== LOC100819222, NADH-cytochrome b5 reductase in Glycine max ==

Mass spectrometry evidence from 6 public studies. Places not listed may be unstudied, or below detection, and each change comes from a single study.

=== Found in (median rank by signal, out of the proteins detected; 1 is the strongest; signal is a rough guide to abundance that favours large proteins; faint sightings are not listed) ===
root — #580 of 5500 (1 study)
alternative protein food — #740 of 4300 (1 study)
leaf — #830 of 4500 (2 studies, 610 to 1000)
seed — #760 of 3500 (1 study)
radicle — #1500 of 3100 (1 study)